Zinc finger protein, putative (PF3D7_0912100) in Plasmodium falciparum [Q8I331]

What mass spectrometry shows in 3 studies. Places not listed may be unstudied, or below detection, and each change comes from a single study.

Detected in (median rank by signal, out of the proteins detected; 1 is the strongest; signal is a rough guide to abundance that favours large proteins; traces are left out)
• cultured cells: rank 2100 of 3800 (2 studies, 2000 to 2200)
• gametocytes: rank 2500 of 4700 (1 study)
• asexual blood stage (Plasmodium falciparum with Homo sapiens): rank 3100 of 5900 (1 study)

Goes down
• Plasmodium falciparum gametocytes in cultured human red blood cells; GD1 knockout vs wild type, day 3: 1.5-fold (n=5)